**Mus musculus Guanine nucleotide-binding protein G(q) subunit alpha (Gnaq) (entries 1 to 200 of 401)**

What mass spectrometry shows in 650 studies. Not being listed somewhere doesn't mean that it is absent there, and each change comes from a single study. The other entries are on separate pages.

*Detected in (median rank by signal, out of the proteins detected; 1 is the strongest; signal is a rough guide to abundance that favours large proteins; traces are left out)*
* circle of Willis: rank 200 of 4000 (1 study)
* frontal cortex: rank 280 of 4200 (3 studies, 260 to 380)
* primary neurons: rank 310 of 5000 (2 studies, 200 to 420)
* cortico-hippocampal neurons: rank 280 of 3800 (1 study)
* hippocampal graft (Homo sapiens with Mus musculus): rank 400 of 7600 (1 study)
* superior mesenteric artery: rank 240 of 2400 (1 study)
* dentate gyrus: rank 300 of 3800 (2 studies, 130 to 480)
* hippocampus: rank 320 of 4000 (48 studies, middle half 250 to 420)
* hepatoma cells: rank 470 of 8600 (1 study)
* hippocampal neurons: rank 450 of 7300 (2 studies, 390 to 500)
* sciatic nerve: rank 400 of 5500 (6 studies, 290 to 810)
* gonadal white adipose tissue: rank 180 of 1000 (1 study)
* thalamus: rank 400 of 5200 (2 studies, 380 to 410)
* dorsal root ganglion: rank 490 of 7900 (3 studies, 480 to 610)
* mixed forebrain culture: rank 320 of 3300 (1 study)
* cerebellum: rank 340 of 3500 (12 studies, middle half 300 to 470)
* embryonic cerebral cortex: rank 470 of 6200 (2 studies, 400 to 540)
* cerebral cortex: rank 430 of 4400 (16 studies, middle half 350 to 770)
* hypothalamus: rank 400 of 3900 (9 studies, middle half 350 to 510)
* brainstem: rank 450 of 5000 (2 studies, 390 to 520)
* corpus callosum: rank 470 of 5100 (2 studies, 370 to 570)
* Purkinje cells: rank 340 of 2600 (1 study)
* cortex: rank 390 of 3400 (4 studies, 320 to 790)
* cultured hippocampal neurons: rank 460 of 4400 (1 study)
* striatum: rank 480 of 4700 (11 studies, middle half 420 to 630)
* hippocampal slice culture: rank 300 of 1800 (1 study)
* brain: rank 480 of 4400 (47 studies, middle half 390 to 650)
* gonadal white adipocytes: rank 650 of 7600 (1 study)
* cortical neurons: rank 530 of 4900 (9 studies, middle half 220 to 890)
* astrocytes: rank 640 of 6800 (2 studies, 550 to 730)
* spinal cord: rank 450 of 3300 (6 studies, 280 to 580)
* medial prefrontal cortex: rank 400 of 2400 (1 study)
* liver-recruited macrophages: rank 560 of 4600 (1 study)
* medial forebrain bundle: rank 330 of 1500 (1 study)
* bEnd.3 cells: rank 640 of 5300 (2 studies, 500 to 790)
* intestinal smooth muscle: rank 290 of 960 (1 study)
* ventral mesencephalon: rank 350 of 1500 (1 study)
* caudate putamen: rank 360 of 1500 (1 study)
* olfactory bulb: rank 570 of 3600 (3 studies, 450 to 640)
* hippocampal CA pyramidal cell layer: rank 580 of 3800 (1 study)
* subcutaneous adipose tissue: rank 750 of 6200 (2 studies, 520 to 980)
* cortical cultures: rank 630 of 4200 (1 study)
* nucleus accumbens: rank 410 of 1700 (4 studies, 320 to 520)
* dentate gyrus granule cell layer: rank 650 of 3700 (1 study)
* orthotopic ovarian tumor: rank 320 of 930 (1 study)
* cortical neurons (Mus musculus with West Nile virus): rank 740 of 4800 (1 study)
* peripheral nerve: rank 590 of 2900 (1 study)
* macrophages: rank 810 of 5500 (2 studies, 740 to 870)
* cortical cultures (Mus musculus with Human alphaherpesvirus 1): rank 700 of 4100 (1 study)
* visceral adipose tissue: rank 880 of 6300 (2 studies, 640 to 1100)
* adipose tissue: rank 900 of 6500 (1 study)
* pulmonary artery smooth muscle cells: rank 520 of 2200 (1 study)
* ventral tegmental area: rank 640 of 3200 (1 study)
* liver endothelial cells: rank 730 of 4100 (1 study)
* pancreatic islets: rank 860 of 5700 (6 studies, 720 to 1200)
* submandibular gland: rank 720 of 3900 (1 study)
* kidney glomerulus: rank 1100 of 8800 (1 study)
* neural retina: rank 930 of 6200 (2 studies, 800 to 1100)
* motor cortex: rank 540 of 2100 (1 study)
* lung endothelial cells: rank 370 of 900 (1 study)
* cultured microglia: rank 1100 of 7000 (1 study)
* aortic root: rank 620 of 2400 (1 study)
* epididymal white adipose tissue: rank 880 of 4800 (5 studies, 290 to 1200)
* aorta: rank 760 of 3600 (5 studies, 640 to 1100)
* peritoneal macrophages: rank 1100 of 6800 (1 study)
* gonadal adipose tissue: rank 1000 of 6400 (1 study)
* skeletal muscle endothelial cells: rank 370 of 810 (1 study)
* lung: rank 920 of 5000 (21 studies, middle half 640 to 1400)
* cortical thymic epithelial cells: rank 730 of 2900 (1 study)
* Hoxb8-derived macrophages: rank 970 of 5100 (2 studies, 590 to 1400)
* subcutaneous white adipose tissue: rank 1100 of 6100 (3 studies, 850 to 1200)
* prefrontal cortex: rank 1000 of 5600 (4 studies, 430 to 1600)
* mesangial cells: rank 810 of 3500 (1 study)
* forebrain excitatory neurons: rank 940 of 4700 (1 study)
* spinal cord neural stem cells: rank 1000 of 5400 (1 study)
* suprachiasmatic nucleus: rank 560 of 1500 (1 study)
* cardiac endothelial cells: rank 670 of 2100 (1 study)
* lymph node fibroblastic reticular cells: rank 760 of 2800 (1 study)
* ovary: rank 1200 of 6900 (2 studies, 1000 to 1400)
* neocortex: rank 1100 of 5100 (1 study)
* glomerular endothelial cells: rank 930 of 4000 (1 study)
* brain endothelial cells: rank 820 of 3100 (7 studies, 370 to 1200)
* thoracic aorta: rank 1300 of 7900 (1 study)
* microglia: rank 1200 of 6000 (9 studies, middle half 1000 to 1200)
* aortic arch: rank 680 of 1900 (2 studies, 520 to 830)
* small mesenteric artery: rank 500 of 1100 (1 study)
* splenic red pulp macrophages: rank 1200 of 6400 (1 study)
* glomeruli: rank 1500 of 9700 (1 study)
* J774A.1 cells: rank 1200 of 5900 (1 study)
* retina: rank 890 of 3100 (15 studies, middle half 820 to 1000)
* kidney tubules: rank 1300 of 6100 (2 studies, 1100 to 1400)
* dorsal root ganglion macrophages: rank 710 of 1900 (1 study)
* spinal cord macrophages: rank 1500 of 8400 (1 study)
* sublingual gland: rank 1000 of 3900 (1 study)
* IMG microglial cells: rank 1500 of 7700 (2 studies, 1100 to 1800)
* bone marrow-derived macrophages: rank 1100 of 4300 (12 studies, middle half 1000 to 1400)
* preosteoclasts: rank 1300 of 5600 (1 study)
* prostate: rank 960 of 3100 (2 studies, 920 to 990)
* neural stem cells: rank 1100 of 4000 (3 studies, 910 to 1500)
* lung neutrophils: rank 1100 of 4000 (2 studies, 1000 to 1200)
* peritoneal mast cells: rank 1200 of 4700 (1 study)
* cortical GFP-negative cells: rank 1100 of 3900 (2 studies, 790 to 1400)
* forebrain: rank 1200 of 4700 (2 studies, 490 to 1900)
* podocytes: rank 1300 of 5500 (2 studies, 980 to 1700)
* cerebral microvessels: rank 870 of 2300 (1 study)
* diaphragm: rank 1500 of 6100 (1 study)
* inhibitory forebrain neurons: rank 1100 of 3800 (1 study)
* nucleus pulposus: rank 1200 of 4300 (1 study)
* intestinal crypt (Paneth cell-enriched): rank 600 of 1000 (1 study)
* paw skin: rank 1600 of 6900 (2 studies, 1300 to 1900)
* pancreatic cancer organoids: rank 1400 of 5100 (1 study)
* heart endothelial cells: rank 550 of 820 (1 study)
* bone marrow neutrophils: rank 1200 of 4000 (3 studies, 370 to 2100)
* stomach: rank 1700 of 7700 (3 studies, 1400 to 1900)
* jejunum: rank 1400 of 5400 (3 studies, 600 to 2100)
* Hepa 1-6 cells: rank 1600 of 6100 (2 studies, 1500 to 1600)
* middle cerebral artery: rank 660 of 1100 (1 study)
* glomerulus: rank 1300 of 4200 (5 studies, 650 to 1700)
* saliva: rank 1100 of 2700 (1 study)
* full-grown oocytes: rank 1300 of 4200 (1 study)
* neuroblastoma tumor: rank 1900 of 8200 (2 studies, 1800 to 2000)
* intestinal epithelial cells: rank 1800 of 7300 (1 study)
* pancreas: rank 1800 of 7400 (2 studies, 1100 to 2500)
* brown adipose tissue: rank 1500 of 4600 (9 studies, middle half 1100 to 1500)
* tenocytes: rank 1700 of 6200 (1 study)
* cecal submucosal edema: rank 990 of 2100 (1 study)
* intestinal villus: rank 700 of 1000 (1 study)
* forepaw: rank 1300 of 3500 (1 study)
* cortical astrocytes: rank 1800 of 6500 (1 study)
* 3T3-L1 adipocytes: rank 1200 of 3000 (1 study)
* osteoclasts: rank 1300 of 3400 (1 study)
* liver sinusoidal endothelial cells: rank 1800 of 6500 (1 study)
* embryonic fibroblasts: rank 1800 of 6400 (22 studies, middle half 1400 to 2500)
* pancreatic ductal adenocarcinoma xenograft (Homo sapiens with Mus musculus): rank 1200 of 2800 (1 study)
* kidney: rank 1600 of 5100 (26 studies, middle half 1100 to 2100)
* large intestine: rank 2000 of 7300 (1 study)
* bone marrow-derived macrophages (Mus musculus with Mycobacterium avium): rank 1100 of 2100 (1 study)
* muscle stem cells: rank 1800 of 5900 (2 studies, 1500 to 2000)
* distal colon: rank 1800 of 6000 (1 study)
* alveolar macrophages: rank 1500 of 4000 (1 study)
* granulosa cells: rank 1400 of 3200 (1 study)
* small intestine: rank 1900 of 6000 (2 studies, 1500 to 2300)
* cardiomyocytes: rank 1900 of 5800 (2 studies, 970 to 2800)
* immortalized macrophages: rank 1800 of 4900 (1 study)
* MIN6 cells: rank 1900 of 5600 (2 studies, 960 to 2800)
* sperm: rank 1700 of 4600 (2 studies, 1300 to 2000)
* iKras PDAC cells: rank 1800 of 5100 (1 study)
* proximal colon: rank 2000 of 5900 (1 study)
* back skin: rank 1500 of 3600 (1 study)
* γδT17 cells: rank 2000 of 6100 (1 study)
* RAW264.7 cells: rank 1900 of 5300 (3 studies, 1700 to 2600)
* heart left ventricle: rank 1800 of 5000 (3 studies, 990 to 2500)
* colon: rank 1600 of 3900 (9 studies, middle half 1500 to 2200)
* KP-1 cells: rank 1600 of 3600 (1 study)
* tendon: rank 1400 of 3000 (2 studies, 1300 to 1500)
* tail tendon: rank 1300 of 2300 (1 study)
* KPK cells: rank 1600 of 3700 (1 study)
* peritoneal exudate cells: rank 1800 of 4700 (1 study)
* bone marrow-derived dendritic cells (Mus musculus with Murine coronavirus): rank 1300 of 2600 (1 study)
* mini-oocytes: rank 2100 of 6000 (1 study)
* ileum: rank 2100 of 6100 (1 study)
* kidney (Mus musculus with Mouse kidney parvovirus): rank 1200 of 2100 (1 study)
* bone marrow-derived dendritic cells: rank 1400 of 2600 (1 study)
* spleen: rank 2300 of 7000 (10 studies, middle half 1600 to 3500)
* cecum: rank 1800 of 4200 (1 study)
* gastric epithelial cells: rank 1800 of 4400 (1 study)
* fibroblasts: rank 2200 of 6400 (2 studies, 1600 to 2900)
* blood myeloid cells: rank 2200 of 6000 (1 study)
* calvarial osteoblasts: rank 2000 of 4800 (1 study)
* lung tumor: rank 2000 of 5000 (2 studies, 1400 to 2600)
* BV-2 cells: rank 2300 of 6200 (3 studies, 1900 to 2900)
* testis: rank 2600 of 7800 (4 studies, 2000 to 3000)
* pericytes: rank 2100 of 5000 (1 study)
* gastrocnemius muscle: rank 1900 of 4100 (3 studies, 1600 to 2200)
* bone marrow: rank 2000 of 4400 (4 studies, 1700 to 2800)
* small intestine epithelium: rank 2000 of 4200 (2 studies, 1600 to 2300)
* cardiac outflow tract: rank 2400 of 6200 (1 study)
* colon epithelium (Mus musculus with Citrobacter rodentium): rank 2400 of 6300 (1 study)
* quadriceps muscle: rank 2100 of 4700 (2 studies, 1900 to 2300)
* MH22a cells: rank 2400 of 6300 (1 study)
* Hoxb8-derived neutrophils: rank 1900 of 3900 (1 study)
* immortalized bone marrow-derived macrophages: rank 2200 of 4600 (4 studies, 1800 to 3200)
* AML12 cells: rank 2000 of 4100 (3 studies, 2000 to 2100)
* natural killer cells: rank 2200 of 4600 (2 studies, 1400 to 2900)
* kidney medullary cells: rank 2100 of 4200 (1 study)
* right atrium: rank 2400 of 5500 (2 studies, 2100 to 2700)
* MEF cells: rank 2300 of 5100 (1 study)
* lung fibroblasts: rank 2700 of 7100 (1 study)
* colon epithelial cells: rank 2400 of 5800 (4 studies, 2100 to 3300)
* NIH-3T3 cells: rank 2400 of 5700 (5 studies, 2100 to 3600)
* lens fiber cells: rank 1600 of 2300 (1 study)
* hepatocytes: rank 2800 of 7100 (2 studies, 2300 to 3200)
* intestine: rank 2900 of 7600 (3 studies, 2700 to 4100)
* mIMCD-3 cells: rank 2300 of 5100 (2 studies, 2000 to 2700)
* thymus: rank 2900 of 7900 (2 studies, 2100 to 3700)
* C2C12 myotubes: rank 2400 of 5300 (2 studies, 2300 to 2500)
* skin: rank 1700 of 2700 (3 studies, 1300 to 3100)
* left atrium: rank 2400 of 5300 (2 studies, 2100 to 2700)
* soleus muscle: rank 2300 of 4900 (4 studies, 1900 to 2600)
* embryo head: rank 2900 of 7400 (1 study)